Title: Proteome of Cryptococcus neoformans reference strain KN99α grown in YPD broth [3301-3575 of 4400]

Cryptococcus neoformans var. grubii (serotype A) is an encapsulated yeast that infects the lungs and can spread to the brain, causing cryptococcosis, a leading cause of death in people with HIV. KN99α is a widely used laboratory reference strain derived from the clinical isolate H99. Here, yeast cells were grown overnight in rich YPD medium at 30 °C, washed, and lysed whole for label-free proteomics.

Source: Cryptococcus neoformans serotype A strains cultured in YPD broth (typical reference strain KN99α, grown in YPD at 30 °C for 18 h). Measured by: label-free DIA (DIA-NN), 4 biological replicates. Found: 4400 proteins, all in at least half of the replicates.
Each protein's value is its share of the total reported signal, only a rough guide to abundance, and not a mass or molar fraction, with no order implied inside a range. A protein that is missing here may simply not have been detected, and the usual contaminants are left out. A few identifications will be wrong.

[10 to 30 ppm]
gene name	accession	protein name
CNAG_00094	J9VFV4	NAD-dependent epimerase/dehydratase
CNAG_00133	J9VKQ8	Transcriptional coactivator p15 (PC4) C-terminal domain-containing protein
CNAG_00181	J9VDF5	Macrophage erythroblast attacher isoform 1
CNAG_00241	J9VL28	Protein AIR1/2
CNAG_00257	J9VL53	Kinesin family member 21A
CNAG_00300	J9VIN6	Spindle pole body component
CNAG_00383	J9VGP8	Phospholipid-transporting ATPase
CNAG_00392	T2BP28	Kelch repeat-containing protein, variant
CNAG_00438	J9VLK6	Mediator complex subunit 20
CNAG_00528	J9VJ82	WD-repeat protein 23
CNAG_00586	J9VH65	Uncharacterized protein
CNAG_00682	J9VHF2	Kinesin
CNAG_00683	J9VEN9	CMGC/CLK protein kinase
CNAG_00740	J9VMF4	Uncharacterized protein
CNAG_00756	J9VHP7	VanZ-like domain-containing protein
CNAG_00815	J9VHU4	MFS transporter, SIT family, siderophore-iron:H symporter
CNAG_00826	J9VF57	Dihydroxyacetone kinase
CNAG_00855	J9VHX7	RING-type E3 ubiquitin transferase
CNAG_00892	J9VLV2	CCD97-like C-terminal domain-containing protein
CNAG_00917	J9VP50	Alkylbase DNA N-glycosylase
CNAG_00936	J9VLQ4	Lipid particle protein
CNAG_01133	J9VL94	Mitochondrial protein
CNAG_01202	J9VNF4	Mtf2-like C-terminal domain-containing protein
CNAG_01220	J9VQR4	Sulfhydryl oxidase
CNAG_01248	J9VKZ8	Vacuole morphology and inheritance protein 14
CNAG_01297	J9VSZ6	JmjC domain-containing protein
CNAG_01381	J9VKI9	Exoribonuclease phosphorolytic domain-containing protein
CNAG_01382	J9VJW8	Glutamyl-tRNA(Gln) amidotransferase subunit A, mitochondrial
CNAG_01419	J9VKE3	SPIN90/Ldb17 leucine-rich domain-containing protein
CNAG_01429	J9VKD4	Bromodomain associated domain-containing protein
CNAG_01448	J9VMM0	Uncharacterized protein
CNAG_01509	J9VYI6	Uncharacterized protein
CNAG_01519	J9VYJ6	Endonuclease/exonuclease/phosphatase
CNAG_01532	J9VTF5	phosphoinositide 5-phosphatase
CNAG_01604	J9VU61	TIGR01458 family HAD hydrolase
CNAG_01635	J9W188	DUF1479 domain protein
CNAG_01646	J9VWR2	Rab proteins geranylgeranyltransferase
CNAG_01673	J9VTY5	Transcription factor domain-containing protein
CNAG_01692	J9VWZ4	NEDD8-activating enzyme E1 catalytic subunit
CNAG_01712	J9W1H8	Pentatricopeptide repeat protein
CNAG_01738	J9W1J3	F-box domain-containing protein
CNAG_01756	J9VUN9	Mitochondrial import inner membrane translocase subunit TIM22
CNAG_01835	J9VXA9	Major facilitator superfamily (MFS) profile domain-containing protein
CNAG_01842	J9VUB6	Nucleolar protein Dnt1-like N-terminal domain-containing protein
CNAG_01922	J9VV33	Alternative cyclin Pho80
CNAG_01941	J9VXJ5	Glucan synthesis regulatory protein
CNAG_01987	J9VXN8	alpha-1,2-Mannosidase
CNAG_02041	J9VND9	Uncharacterized protein
CNAG_02051	J9VNC9	Kinesin family member 20/23
CNAG_02108	J9VQL5	GTPase activating protein
CNAG_02135	J9VST8	Protein transporter SEC20
CNAG_02147	J9VN42	Peroxidase
CNAG_02154	J9VQG9	Anaphase-promoting complex subunit 6
CNAG_02219	J9VQA7	RING-type domain-containing protein
CNAG_02401	J9VLU1	G patch domain-containing protein 1
CNAG_02402	J9VPW2	Uncharacterized protein
CNAG_02439	J9VUN0	Isochorismatase-like domain-containing protein
CNAG_02446	J9VME5	Response regulator receiver protein
CNAG_02453	J9VPR8	Paladin
CNAG_02475	J9VUG1	Flavin-containing monooxygenase
CNAG_02584	J9VIS8	Serine/threonine-protein phosphatase 2A activator
CNAG_02674	J9VIJ8	Thioredoxin
CNAG_02773	J9VMX2	Exosome complex exonuclease RRP6
CNAG_02809	J9VMU1	tRNA-specific adenosine deaminase 3
CNAG_02826	J9VK96	Amino-acid acetyltransferase, mitochondrial
CNAG_02847	J9VK80	dTMP kinase
CNAG_02888	J9VHX4	Glutathione hydrolase
CNAG_02955	J9VMB1	Uncharacterized protein
CNAG_02988	J9VM79	Acetyltransferase
CNAG_02997	J9VPQ9	Protein STU1
CNAG_03001	J9VJT4	Multiple RNA-binding domain-containing protein 1
CNAG_03010	J9VGZ4	Enoyl-CoA hydratase/isomerase
CNAG_03032	J9VJQ5	Dynactin 2
CNAG_03139	J9VXC6	Phosphatidylethanolamine N-methyltransferase
CNAG_03149	J9VXF8	BRCA1-associated protein
CNAG_03175	J9VPN0	Uncharacterized protein
CNAG_03199	J9VSR5	FAD-dependent oxidoreductase domain-containing protein 1
CNAG_03302	J9VQJ5	Protein LTV1
CNAG_03388	J9VY24	Nuclear protein
CNAG_03394	J9VT71	Peroxin 11C
CNAG_03451	J9VTD3	NudC domain-containing protein 1
CNAG_03489	J9VVR9	RNA recognition domain-containing protein (RRM)-containing protein
CNAG_03586	J9VRB0	Endoplasmic reticulum protein
CNAG_03692	J9VFQ2	Steroid 5-alpha reductase C-terminal domain-containing protein
CNAG_03710	J9VND7	Zn(2)-C6 fungal-type domain-containing protein
CNAG_03717	J9VGE7	AB hydrolase-1 domain-containing protein
CNAG_03718	J9VKT6	mitochondrial intermediate peptidase
CNAG_03834	J9VNR2	C4-hydroxylase
CNAG_03870	J9VNU6	Delta 8-(E)-sphingolipid desaturase
CNAG_03872	J9VG63	Ubiquitin carboxyl-terminal hydrolase
CNAG_03905	J9VP14	Transcription elongation factor 1 homolog
CNAG_03966	J9VJ87	Uncharacterized protein
CNAG_04073	J9VHC5	Pentatricopeptide repeat protein
CNAG_04083	J9VHD4	dolichol kinase
CNAG_04172	J9VRP6	Transcription factor C subunit 6
CNAG_04213	J9VU81	Signal transducer
CNAG_04238	J9VZ21	2,4-dienoyl-CoA reductase [(3E)-enoyl-CoA-producing]
CNAG_04300	J9VUF4	Uncharacterized protein
CNAG_04328	J9VWR9	Ubiquitin-conjugating enzyme E2 I
CNAG_04359	J9VZC0	Zn(2)-C6 fungal-type domain-containing protein
CNAG_04396	J9VRN2	Uncharacterized protein
CNAG_04398	J9VWX8	Specific RNA polymerase II transcription factor
CNAG_04405	J9VUP1	Cyclin H
CNAG_04455	J9VZJ7	Peroxisomal membrane protein 4
CNAG_04650	J9VSZ3	Actin-like protein ARP6
CNAG_04671	J9VVW4	EXS domain-containing protein
CNAG_04718	J9W0D8	Nudix hydrolase domain-containing protein
CNAG_04733	J9VVR6	DNA repair protein RAD5
CNAG_04774	J9VT77	Nuclear protein
CNAG_04782	J9VXV9	Calcineurin-like phosphoesterase domain-containing protein
CNAG_04830	J9W060	Large ribosomal subunit protein bL33m
CNAG_04843	J9VSD9	Atypical/ABC1/ABC1-B protein kinase
CNAG_04859	J9VSC1	Rho family protein
CNAG_04944	J9VR64	Uncharacterized protein
CNAG_04950	J9VL93	PRA1 family protein
CNAG_05004	J9VNT2	GTP-binding protein LepA
CNAG_05027	J9VIL2	Amine oxidase
CNAG_05083	J9VJE6	Esterase/lipase
CNAG_05121	J9VLU3	Pentatricopeptide repeat protein
CNAG_05165	J9VRX2	t-SNARE coiled-coil homology domain-containing protein
CNAG_05183	J9VJQ9	Peptidase M48 domain-containing protein
CNAG_05237	J9VJ76	DUF262 domain-containing protein
CNAG_05268	J9VM75	N-acetyltransferase domain-containing protein
CNAG_05283	J9VJC1	Solute carrier family 25 (Mitochondrial carrier protein), member 16
CNAG_05297	J9VJZ5	Ion transport domain-containing protein
CNAG_05354	J9W3J9	U4/U6.U5 tri-snRNP component SNU23
CNAG_05357	J9VWZ1	Mitochondrial adapter protein MCP1 transmembrane domain-containing protein
CNAG_05419	J9VWJ7	Uncharacterized protein
CNAG_05422	J9W3R3	BRCT domain-containing protein
CNAG_05484	J9VZR1	CAMKK/CAMKK-META protein kinase
CNAG_05498	J9VXF9	Conserved oligomeric Golgi complex subunit 8
CNAG_05564	J9VZW9	RING-type E3 ubiquitin transferase
CNAG_05618	J9VXQ5	Cleft lip and palate associated transmembrane protein
CNAG_05649	J9W4A7	Uncharacterized protein
CNAG_05824	J9VPG2	WD-repeat protein 68
CNAG_05863	J9VNX2	Monopolin complex subunit Csm1/Pcs1 C-terminal domain-containing protein
CNAG_05877	J9VS06	RNA polymerase II transcription factor B subunit 3
CNAG_05920	J9VWZ2	tRNA(adenine(34)) deaminase
CNAG_05965	J9VS97	DAGKc domain-containing protein
CNAG_06016	J9VXW1	Alpha-1,3-mannosyltransferase
CNAG_06028	J9VUW3	Uncharacterized protein
CNAG_06136	J9VV64	Transcription factor domain-containing protein
CNAG_06373	J9VYT7	Mitotic spindle assembly checkpoint protein MAD2B
CNAG_06416	J9W104	Dipeptidyl aminopeptidase
CNAG_06428	J9VYY5	Ubiquitin thioesterase OTU
CNAG_06505	J9W3G3	Uncharacterized protein
CNAG_06649	J9VTM1	Haloacid dehalogenase, type II
CNAG_06751	J9VKB4	BHLH domain-containing protein
CNAG_07005	J9VJP3	BSP2
CNAG_07431	J9VKB5	MATE family multidrug resistance protein
CNAG_07441	J9VLE8	4a-hydroxytetrahydrobiopterin dehydratase
CNAG_07472	J9VN66	Uncharacterized protein
CNAG_07589	J9W0Y0	Xylitol dehydrogenase
CNAG_07659	J9VN07	SH3 domain-containing protein
CNAG_07661	J9VN19	Telomeric single stranded DNA binding POT1/Cdc13 domain-containing protein
CNAG_07715	J9VPN2	Transcription initiation factor TFIID subunit 12
CNAG_07776	J9VX59	tRNA pseudouridine(38-40) synthase
CNAG_07794	J9VL80	YMC020W-like alpha/beta hydrolase domain-containing protein
CNAG_07848	J9VVM3	FYVE-type domain-containing protein
CNAG_07967	T2BLS5	PHD-type domain-containing protein
MED10	J9VSE3	Mediator of RNA polymerase II transcription subunit 10
MED5	J9VWC7	Mediator of RNA polymerase II transcription subunit 5
MED6	J9VIV2	Mediator of RNA polymerase II transcription subunit 6
MMM1	J9W1V9	Maintenance of mitochondrial morphology protein 1
UBA4	J9VNZ7	Adenylyltransferase and sulfurtransferase

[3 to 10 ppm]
gene	accession	name
CNAG_00134	J9VFZ8	F-box domain-containing protein
CNAG_00152	J9VI55	Rad60/SUMO-like domain-containing protein
CNAG_00187	J9VE67	Ubiquitin carboxyl-terminal hydrolase 1
CNAG_00189	J9VKW9	Uncharacterized protein
CNAG_00255	J9VEG8	Uncharacterized protein
CNAG_00277	J9VL69	Uncharacterized protein
CNAG_00387	J9VLG1	Rab-GAP TBC domain-containing protein
CNAG_00414	J9VE20	Carbohydrate kinase PfkB domain-containing protein
CNAG_00439	J9VGU3	Importin N-terminal domain-containing protein
CNAG_00525	J9VH06	Dynein light intermediate chain 1, cytosolic
CNAG_00661	J9VM72	Bromo domain-containing protein
CNAG_00680	J9VJL9	Kinetochore protein Nuf2
CNAG_00820	J9VHU9	prephenate dehydratase
CNAG_00850	J9VHX3	Plant-inducible protein
CNAG_00899	J9VP70	Pre-rRNA-processing protein RIX1
CNAG_01029	J9VLI6	Impact family protein
CNAG_01036	J9VNV2	Geranylgeranyl transferase type-2 subunit beta
CNAG_01162	J9VL68	Carbohydrate kinase PfkB domain-containing protein
CNAG_01247	J9VQP0	N-alpha-acetyltransferase 40
CNAG_01267	J9VT43	N-acetyltransferase domain-containing protein
CNAG_01440	J9VKC7	Negative regulation of transcription from Pol III promoter-related protein
CNAG_01463	J9W0T4	Uncharacterized protein
CNAG_01465	J9VT88	5' flap endonuclease
CNAG_01518	J9VTY0	Phosphoglycerate mutase
CNAG_01632	J9VTR4	Triacylglycerol lipase
CNAG_01729	J9VX25	RNA helicase
CNAG_01796	J9VUS1	Uncharacterized protein
CNAG_01826	J9VUA3	Transcription initiation factor TFIIH subunit 1
CNAG_01916	J9VUH5	DNA mismatch repair protein
CNAG_02009	J9W260	Extensin
CNAG_02012	J9VVB5	TPR repeat-containing protein
CNAG_02195	J9VV88	Origin recognition complex subunit 1
CNAG_02269	J9VM57	Autophagy-like protein 18 Atg18
CNAG_02365	J9VS95	amidase
CNAG_02511	J9VPG9	Mitogen-activated protein kinase
CNAG_02534	J9VRP8	2'-phosphotransferase
CNAG_02662	J9VN57	Autophagy-related protein 4
CNAG_02834	J9VMM9	sterol 3beta-glucosyltransferase
CNAG_02856	J9VQ56	Potassium transport protein
CNAG_02929	J9VHT1	Transcription initiation factor TFIID subunit 1
CNAG_02942	J9VPW7	CWH43-like N-terminal domain-containing protein
CNAG_02967	J9VPT9	NADH:ubiquinone oxidoreductase intermediate-associated protein 30 domain-containing protein
CNAG_03024	J9VHK4	non-specific serine/threonine protein kinase
CNAG_03071	J9VHG8	Exostosin GT47 domain-containing protein
CNAG_03184	J9VSQ2	BUB protein kinase
CNAG_03269	J9VXR2	Aldehyde dehydrogenase
CNAG_03393	J9VY27	palmitoyl-CoA hydrolase
CNAG_03479	J9VVR0	Uncharacterized protein
CNAG_03531	J9VTK9	3-beta hydroxysteroid dehydrogenase/isomerase
CNAG_03534	J9VVW0	Uncharacterized protein
CNAG_03884	J9VLE5	Uncharacterized protein
CNAG_04040	J9VPC3	non-specific serine/threonine protein kinase
CNAG_04049	J9VLS9	Serine/threonine protein phosphatase 5 phosphatase
CNAG_04165	J9VYW8	NUDE domain-containing protein
CNAG_04218	J9VZ07	Endoplasmic reticulum-based factor for assembly of V-ATPase
CNAG_04227	J9VWJ4	Nucleoprotein TPR
CNAG_04311	J9VRG1	Charged multivesicular body protein 7
CNAG_04397	J9VS88	Uncharacterized protein
CNAG_04432	J9VRQ1	Uncharacterized protein
CNAG_04436	J9VUR4	Uncharacterized protein
CNAG_04498	J9VRW5	Alpha-1,2-mannosidase
CNAG_04527	J9VUZ8	Zf-C3HC-domain-containing protein
CNAG_04724	J9W0D3	HECT-type E3 ubiquitin transferase
CNAG_04755	J9VSQ1	STE/STE11/BCK1 protein kinase
CNAG_04852	J9VSX8	7,8-dihydro-8-oxoguanine triphosphatase
CNAG_05137	J9VJ00	ER lumen protein-retaining receptor
CNAG_05152	J9VJ11	Phospholipid:diacylglycerol acyltransferase
CNAG_05217	J9VJ58	Methyltransferase small domain-containing protein
CNAG_05233	J9VJU3	Protein SMG7
CNAG_05254	J9VM60	UDP-galactose transporter homolog 1
CNAG_05411	J9W1F6	Endoglucanase
CNAG_05538	J9W1U4	Uncharacterized protein
CNAG_05549	J9VZV6	CMGC/CDK protein kinase
CNAG_05587	J9W1Y0	EF-hand domain-containing protein
CNAG_05716	J9VTW0	Essential protein Yae1 N-terminal domain-containing protein
CNAG_05747	J9VWI7	Vacuolar protein sorting-associated protein VTA1
CNAG_05767	J9VNP4	Nitrogen regulatory protein areA GATA-like domain-containing protein
CNAG_05793	J9VNR4	Uncharacterized protein
CNAG_05830	J9VU58	Cytoplasmic protein
CNAG_05845	J9VU73	Protein FAM32A
CNAG_05862	J9VRZ3	DNA excision repair protein ERCC-1
CNAG_05897	J9VP06	Mediator of RNA polymerase II transcription subunit 18
CNAG_05967	J9VPU8	DUF1746 domain-containing protein
CNAG_06021	J9VXW5	Rab GTPase activator
CNAG_06107	J9VV30	G protein beta subunit-like
CNAG_06139	J9W2K3	N-acetyltransferase domain-containing protein
CNAG_06152	J9W0B2	Uncharacterized protein
CNAG_06160	J9VVC5	Guanyl nucleotide exchange factor Sql2
CNAG_06221	J9W0H9	2-(3-amino-3-carboxypropyl)histidine synthase subunit 2
CNAG_06232	J9W2V2	Transcription factor C subunit 7
CNAG_06286	J9VYL8	Uncharacterized protein
CNAG_06332	J9W327	Uncharacterized protein
CNAG_06350	J9VWF6	Uncharacterized protein
CNAG_06423	J9VYY0	Ubiquitin-like domain-containing protein
CNAG_06647	J9VNA4	Calcineurin-like phosphoesterase domain-containing protein
CNAG_06671	J9VRE6	TKL protein kinase
CNAG_06698	J9VWB3	Phosphatase
CNAG_06846	J9VMG1	Uncharacterized protein
CNAG_07320	J9VG64	Uncharacterized protein
CNAG_07381	J9VJR8	RNA helicase
CNAG_07533	J9VHY5	BTB domain-containing protein
CNAG_07565	J9VKW3	Transcription initiation factor TFIID subunit 9
CNAG_07647	J9VMF5	Chloride channel protein
CNAG_07749	J9VQQ0	3-dehydrosphinganine reductase
CNAG_07911	J9W2R8	Streptomycin biosynthesis protein StrI
CNAG_07960	T2BQN2	TIGR02453 family protein
COQ4	J9VUK8	Ubiquinone biosynthesis protein COQ4, mitochondrial
COQ7	J9VRA6	5-demethoxyubiquinone hydroxylase, mitochondrial
MDM10	J9VWF1	Mitochondrial distribution and morphology protein 10
PAN2	J9VJX2	PAN2-PAN3 deadenylation complex catalytic subunit PAN2